== lon-II – Lon protease in Pseudomonas putida ==

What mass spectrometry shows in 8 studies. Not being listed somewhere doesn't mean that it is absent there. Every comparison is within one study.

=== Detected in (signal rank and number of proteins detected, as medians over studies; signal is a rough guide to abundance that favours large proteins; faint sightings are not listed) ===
cultured cells	#200 of 2100 (8 studies, middle half 170 to 270)

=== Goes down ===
CRISPRi PP_0368+PP_0437 vs control strain [Pseudomonas putida KT2440 CRISPRi strains engineered for isoprenol production]: 1.6x (n=3)
CRISPRi PP_0368+PP_0528+PP_0812 vs control strain [Pseudomonas putida KT2440 CRISPRi strains engineered for isoprenol production]: 1.8x (n=3)
CRISPRi PP_0368+PP_0751+PP_0812 vs control strain [Pseudomonas putida KT2440 CRISPRi strains engineered for isoprenol production]: 1.5x (n=3)
CRISPRi PP_0368+PP_0812+PP_0813+PP_0815 vs control strain [Pseudomonas putida KT2440 CRISPRi strains engineered for isoprenol production]: 1.7x (n=3); this study has 5 more such comparisons